## Pigp (Phosphatidylinositol N-acetylglucosaminyltransferase subunit P) in Mus musculus

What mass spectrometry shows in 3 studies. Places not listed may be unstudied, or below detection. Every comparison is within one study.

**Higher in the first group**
wild-type C. rodentium-attached cells (6 dpi) vs uninfected, in EpCAM+ colonic epithelial cells sorted from distal colon of C57BL/6 mice: 2.3× (n=3)
CRM12 C. rodentium-attached cells (6 dpi) vs uninfected, in EpCAM+ colonic epithelial cells sorted from distal colon of C57BL/6 mice: 2.9× (n=3)
C. rodentium-attached vs non-attached cells, wild-type infection at 6 dpi, in EpCAM+ colonic epithelial cells sorted from distal colon of C57BL/6 mice: 1.5× (n=3)
C. rodentium-attached vs non-attached cells, CRM12 infection at 6 dpi, in EpCAM+ colonic epithelial cells sorted from distal colon of C57BL/6 mice: 1.6× (n=3)
hypoxia vs normoxia, wild type, in murine T cells: 1.9× (n=4)

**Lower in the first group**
Slc6a6 (TauT) knockout vs wild type, in Lin-negative leukemia stem cells sorted from spleens of leukemic mice: 1.7× (n=5)